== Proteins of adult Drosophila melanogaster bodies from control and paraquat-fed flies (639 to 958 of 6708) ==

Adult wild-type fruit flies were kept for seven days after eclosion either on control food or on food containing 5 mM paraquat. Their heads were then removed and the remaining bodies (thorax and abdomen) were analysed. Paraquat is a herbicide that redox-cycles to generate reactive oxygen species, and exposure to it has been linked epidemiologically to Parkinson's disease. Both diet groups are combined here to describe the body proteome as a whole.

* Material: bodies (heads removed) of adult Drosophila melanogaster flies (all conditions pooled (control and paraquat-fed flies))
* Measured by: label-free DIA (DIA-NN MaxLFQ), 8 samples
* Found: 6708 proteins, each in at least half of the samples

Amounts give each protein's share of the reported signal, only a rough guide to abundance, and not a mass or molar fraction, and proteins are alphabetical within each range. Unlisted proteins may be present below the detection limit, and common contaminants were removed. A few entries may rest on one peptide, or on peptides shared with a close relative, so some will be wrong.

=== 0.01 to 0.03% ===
Symbol,Name
26-29-p,26-29kD-proteinase
Abcd3,ATP-binding cassette sub-family D member 3
Acat1,"Acetyl-CoA acetyltransferase 1, isoform A"
Acp26Ab,Accessory gland-specific peptide 26Ab
Acp29AB,Accessory gland protein Acp29AB
Acp53C14a,ACP53C14A
Adk2,Adenosine kinase
Adss,Adenylosuccinate synthetase
Agpat3,"1-Acylglycerol-3-phosphate O-acyltransferase 3, isoform E"
Ahcy,Adenosylhomocysteinase
AlaRS,"Alanine--tRNA ligase, cytoplasmic"
AMPdeam,AMP deaminase
anon-EST:Posey161,GEO07179p1
anon-WO0140519.178,Citrate synthase
anon-WO0140519.33,"Uncharacterized protein, isoform E"
anon-WO02059370.13,Carboxypeptidase
AnxB10,Annexin B10
Apt1,palmitoyl-protein hydrolase
AQP,Aquaporin
aqrs,Aquarius
Ar5,LD24679p
Arc1,Activity-regulated cytoskeleton associated protein 1
Arc42,"Short-chain specific acyl-CoA dehydrogenase, mitochondrial"
Argl,"Argininosuccinate lyase, isoform B"
Arp1,Actin-related protein 1
Ars2,Serrate RNA effector molecule homolog
AsnS,Asparagine synthetase [glutamine-hydrolyzing]
Asph,"Aspartyl beta-hydroxylase, isoform L"
atilla,Protein quiver
atl,Atlastin
ATPsynbetaL,ATP synthase subunit beta
B52,Serine-arginine protein 55
babos,"Babos, isoform A"
bbg,"Big bang, isoform C"
BcDNA:AT19802,Uncharacterized protein
BcDNA:RE63412,E2 ubiquitin-conjugating enzyme
BcDNA:RH09070,RH09070p
BEST:CK00496,"Uncharacterized protein, isoform A"
BEST:GH11240,5-aminoimidazole-4-carboxamide ribonucleotide formyltransferase
betaCOP,Coatomer subunit beta
betaTub97EF,Tubulin beta chain
bic,Transcription factor BTF3
bor,ATPase family AAA domain-containing protein 3A homolog
BP1077,HDC03337
Brd7-9,Bromodomain containing 7/9
bs30c03.y1,FI13205p
bs33f06.y1,Uncharacterized protein
BVR,TA01656p1
BVRA,"Trans-1,2-dihydrobenzene-1,2-diol dehydrogenase"
CaBP1,Protein disulfide-isomerase A6 homolog
CaMKII,Calcium/calmodulin-dependent protein kinase type II alpha chain
CanA-14F,Serine/threonine-protein phosphatase 2B catalytic subunit 3
CAP,"CAP, isoform AC"
Cbp53E,Calbindin-32
CCT1,T-complex protein 1 subunit alpha
CCT3,T-complex protein 1 subunit gamma
CCT6,Chaperonin containing TCP1 subunit 6
CCT8,CCT-theta
cdm,Importin-13
CG117799,Mitochondrial import inner membrane translocase subunit TIM44
CG12138,Elongation of very long chain fatty acids protein
CG1354,Obg-like ATPase 1
CG18170,Oxoglutarate dehydrogenase (succinyl-transferring)
CG31063,Uridine diphosphate glucose pyrophosphatase NUDT14
CG31652,FI23230p1
CG3364,GH17623p
CG43057-RA,MIP06238p
CG45078,Uncharacterized protein CG45078
CG4666,Protein THEM6
CG5364,Dolichyl-diphosphooligosaccharide--protein glycosyltransferase subunit 1
CG6724,Ribosome biogenesis protein WDR12 homolog
CG8306,Putative fatty acyl-CoA reductase CG8306
CG8728-RA,Alpha-MPP
CG8891,Inosine triphosphate pyrophosphatase
Chchd3,Coiled-coil-helix-coiled-coil-helix domain containing 3
CLIP-190,Restin homolog
Col4a1,Collagen alpha-1(IV) chain
comt,Vesicle-fusing ATPase 1
cora,Protein 4.1 homolog
coro,Coronin
Cpr62Bb,"Cuticular protein 62Bb, isoform A"
Cpr62Bc,"Cuticular protein 62Bc, isoform A"
CRAT,"Carnitine O-Acetyl-Transferase, isoform A"
CT19744,"Uncharacterized protein, isoform B"
CT35363,Neural cell adhesion molecule 2
CT41369,IP12247p
CT9987,GH07301p
ctp,"Dynein light chain 1, cytoplasmic"
Ctps,CTP synthase
CtsB,"Cathepsin B1, isoform A"
Cyp9f2,Probable cytochrome P450 9f2
CysRS,"Cysteine--tRNA ligase, cytoplasmic"
Cyt-b5,Cytochrome b5
Desat1,"Desaturase 1, isoform A"
Dhrs4,Dehydrogenase/reductase 4
Dic1,BcDNA.GH02431
dlg1,Disks large 1 tumor suppressor protein
Dmel\CG10512,"Uncharacterized protein, isoform A"
Dmel\CG10513,GH13495p
Dmel\CG11594,FGGY carbohydrate kinase domain-containing protein
Dmel\CG11980,RE51612p
Dmel\CG1213,GH17672p
Dmel\CG12171,RE01652p
Dmel\CG12814,"Uncharacterized protein, isoform E"
Dmel\CG12861,AT13777p
Dmel\CG12902,AT11401p
Dmel\CG13284,RE48687p
Dmel\CG13321,RE03883p
Dmel\CG14442,"Uncharacterized protein, isoform A"
Dmel\CG1532,Glyoxalase domain-containing protein 4
Dmel\CG15531,Fatty acid desaturase domain-containing protein
Dmel\CG16904,Elongation of very long chain fatty acids protein
Dmel\CG16986,GEO12033p1
Dmel\CG18135,"Uncharacterized protein, isoform D"
Dmel\CG18662,Sex-regulated protein janus-B
Dmel\CG2076,RH72958p
Dmel\CG2187,Uncharacterized protein D3-100EF
Dmel\CG2233,GH20802p
Dmel\CG30069,SAXO downstream of blistered
Dmel\CG31548,Ketoreductase domain-containing protein
Dmel\CG34130,trypsin
Dmel\CG3420,RE40412p
Dmel\CG3566,Cytochrome b5
Dmel\CG3842,GH10714p
Dmel\CG4390,S-formylglutathione hydrolase
Dmel\CG45089,"Uncharacterized protein, isoform A"
Dmel\CG4594,"Enoyl-CoA delta isomerase 1, mitochondrial"
Dmel\CG5044,"3-hydroxyisobutyryl-CoA hydrolase, mitochondrial"
Dmel\CG5089,GH06435p
Dmel\CG5355,Prolyl endopeptidase
Dmel\CG5946,NADH-cytochrome b5 reductase
Dmel\CG6178,Luciferin 4-monooxygenase
Dmel\CG6180,GH25425p
Dmel\CG6479,FI08815p
Dmel\CG6726,N-acyl-aliphatic-L-amino acid amidohydrolase
Dmel\CG7322,RH57257p
Dmel\CG7888,"Uncharacterized protein, isoform B"
Dmel\CG8547,"Uncharacterized protein, isoform C"
Dmel\CG8768,GH17516p
Dmel\CG8778,SD19268p
Dmel\CG8993,GEO01508p1
Dmel\CG9254,AT30085p
Dmel\CG9391,Inositol-1-monophosphatase
Dmel\CG9399,Mitochondrial pyruvate carrier
dokb,RH45712p
DppIII,Dipeptidyl peptidase 3
eEF1delta,Probable elongation factor 1-delta
eIF2alpha,Eukaryotic translation initiation factor 2 subunit 1
eIF2gamma,Eukaryotic translation initiation factor 2 subunit 3
eIF3b,Eukaryotic translation initiation factor 3 subunit B
eIF3d1,Eukaryotic translation initiation factor 3 subunit D-1
eIF3h,Eukaryotic translation initiation factor 3 subunit H
eIF3i,Eukaryotic translation initiation factor 3 subunit I
EloC,Elongin-C
Fatp1,"Fatty acid transport protein 1, isoform F"
fax,Failed axon connections
FBgn 33734,LD23856p
Fib,rRNA 2'-O-methyltransferase fibrillarin
Fim,FI19014p1
FipoQ,"F-box involved in polyQ pathogenesis, isoform A"
Fkbp14,Peptidylprolyl isomerase
Fkbp59,FK506-binding protein 59
Gad1,Glutamate decarboxylase
Galt,Probable galactose-1-phosphate uridylyltransferase
GC1,"Glutamate carrier 1, isoform A"
GC2,Mitochondrial glutamate carrier 2
Gel,Gelsolin
Ggt-1,"Gamma-glutamyl transpeptidase, isoform A"
Glo1,Glyoxalase I
grsm,"Granny smith, isoform F"
Grx1,"Glutaredoxin-2, mitochondrial"
Grx3,LD40224p
Gss2,Glutathione synthetase
GstD5,Glutathione S-transferase D5
GstE10,"Glutathione S transferase E10, isoform A"
GstE3,FI01423p
GstE6,Glutathione S transferase E6
GstT1,Glutathione S transferase T1
GstT4,GH16740p
HINT1,"Histidine triad nucleotide binding protein 1, isoform A"
Hmgcl,Hydroxymethylglutaryl-CoA lyase
hoip,NHP2-like protein 1 homolog
Hrb87F,Heterogeneous nuclear ribonucleoprotein 87F
Hsp23,Heat shock protein 23
Hsp27,Heat shock protein 27
Hsp60B,"60 kDa heat shock protein homolog 1, mitochondrial"
Hsp68,Heat shock protein 68
hts,Protein hu-li tai shao
if,Integrin alpha-PS2
IleRS,Isoleucyl-tRNA synthetase
Inos,Inositol-3-phosphate synthase
Inx2,Innexin inx2
Jheh2,Epoxide hydrolase
Karybeta3,FI07923p
kermit,GH21964p
Kr-h2,Krueppel homolog 2
Kyat,FI04487p
l(2)34Fc,Defense protein l(2)34Fc
L2HGDH,"L-2-hydroxyglutarate dehydrogenase, mitochondrial"
Lam,Lamin Dm0
LamC,Lamin-C
LanB2,Laminin subunit gamma-1
Ldh,L-lactate dehydrogenase
lectin-46Cb,AT03573p
lincRNA.26,BPTI/Kunitz inhibitor domain-containing protein
LManII,Alpha-mannosidase
lwr,Dorsal interacting protein 4
Mal-B2,"Maltase B2, isoform E"
Map205,205 kDa microtubule-associated protein
Mipp1,Multiple inositol polyphosphate phosphatase 1
mod,DNA-binding protein modulo
mt:ND4,NADH-ubiquinone oxidoreductase chain 4
mts,Serine/threonine-protein phosphatase PP2A
mTTF,"Transcription termination factor, mitochondrial"
mys,Integrin beta-PS
Nacalpha,Nascent polypeptide-associated complex subunit alpha
Naxd,ATP-dependent (S)-NAD(P)H-hydrate dehydratase
ND-AGGG,GEO11417p1
ND-MWFE,Complex I-MWFE
nebu,HL01062p
NEST:bs17h08,AT18705p
Nfs1,"Cysteine desulfurase, mitochondrial"
Nlp,Nucleoplasmin-like protein
Non2,LD45195p
NP15.6,Complex I-ESSS
Nrg,Neuroglian
Nt5b,"5' nucleotidase B, isoform G"
Ntf-2,NTF2-related export protein
Obp56d,General odorant-binding protein 56d
Obp56f,IP02289p
ome,Venom dipeptidyl peptidase 4
OstDelta,Dolichyl-diphosphooligosaccharide--protein glycosyltransferase subunit 2
Pax,Paxillin
Pcmt,Protein-L-isoaspartate(D-aspartate) O-methyltransferase
pdgy,Luciferin 4-monooxygenase
Pdpr,FI22513p1
pepCG10602,Leukotriene A(4) hydrolase
Pfrx,6-phosphofructo-2-kinase
Pif1B,FI03639p
Pka-R1,cAMP-dependent protein kinase type I regulatory subunit
Pp1alpha-96A,Serine/threonine-protein phosphatase alpha-1 isoform
Ppcs,"Phosphopantothenoylcysteine synthetase, isoform C"
Prat,Amidophosphoribosyltransferase
primo-1,Low molecular weight phosphotyrosine protein phosphatase 1
Prosalpha2,Proteasome subunit alpha type-2
Prosalpha4,Proteasome subunit alpha type-7-1
Prosalpha6,Proteasome subunit alpha type-1
Prosbeta5,Proteasome subunit beta
Prosbeta6,Proteasome subunit beta type-1
Psa,Puromycin-sensitive aminopeptidase
Psat,Phosphoserine aminotransferase
Psf3,DNA replication complex GINS protein PSF3
Rab11,Rab11
Rab5,Ras-related protein Rab5
Ran,GTP-binding nuclear protein Ran
rhea,"Rhea, isoform B"
RhoGAP19D,"Rho GTPase activating protein at 19D, isoform D"
RhoGDI,Rho GDP-dissociation inhibitor 3
Rop,Protein ROP
RpL35,60S ribosomal protein L35
RpL37-1,Large ribosomal subunit protein eL37A
RpL37A,Large ribosomal subunit protein eL43
Rpn1,26S proteasome non-ATPase regulatory subunit 2
Rpn11,26S proteasome non-ATPase regulatory subunit 14
Rpn12,26S proteasome non-ATPase regulatory subunit 8
Rpn2,26S proteasome non-ATPase regulatory subunit 1
Rpn5,GH11341p
Rpn7,26S proteasome non-ATPase regulatory subunit 6
Rpn9,26S proteasome non-ATPase regulatory subunit 13
Rpt1,26S proteasome regulatory subunit 7
Rpt2,26S proteasome regulatory subunit 4
Rpt3R,26S proteasome regulatory subunit 6B
Rrp4,Ribosomal RNA-processing protein 4
S-Lap5,Cysteinylglycine-S-conjugate dipeptidase
Sara,Zinc finger FYVE domain-containing protein
Sccpdh2,RH49330p
Scot,"Succinyl-CoA:3-ketoacid-coenzyme A transferase, mitochondrial"
Scsalpha2,Succinate--CoA ligase
Sfp24Bd,Seminal fluid protein 24Bd
Sfp78E,"Seminal fluid protein 78E, isoform B"
Sh3beta,SH3 domain-binding glutamic acid-rich protein homolog
shi,Dynamin
shot,"Short stop, isoform H"
slf,HL04814p
smt3,Small ubiquitin-related modifier
snu,"Snustorr, isoform A"
SP1029,Aminopeptidase
SP18,CLIP domain-containing serine protease
Spase25,Signal peptidase complex subunit 2
Sph35,Phenoloxidase-activating factor 2
Sply,Sphingosine-1-phosphate lyase
Spn43Ab,FI01422p
Sqor,"Sulfide:quinone oxidoreductase, mitochondrial"
Srlp,LP03547p
Ssadh,Succinate-semialdehyde dehydrogenase
stck,LIM domain-containing protein
Stip1,Stress-induced-phosphoprotein 1
sun,Protein stunted
Swim,RE01730p
Syp,"Syncrip, isoform Q"
Syt1,Synaptotagmin 1
Tina-1,Troponin C-akin-1 protein
Tktl,transketolase
tmod,"Tropomodulin, isoform N"
Tspo,GH02075p
twr,Signal peptidase complex catalytic subunit SEC11
Txl,AT08565p
Uba1,Ubiquitin-activating enzyme E1
Uev1A,GEO06356p1
UQCR-6.4,GEO11443p1
Uros1,Hydroxymethylbilane hydrolyase [cyclizing]
Usp14,Ubiquitin carboxyl-terminal hydrolase
Usp5,Ubiquitin carboxyl-terminal hydrolase
Vajk3,HL02234p
Vap33,LD30122p
veli,Protein lin-7 homolog
Vha100-1,V-type proton ATPase subunit a
VhaAC39-1,V-type proton ATPase subunit d 1
vib,"Vibrator, isoform B"
zip,"Myosin heavy chain, non-muscle"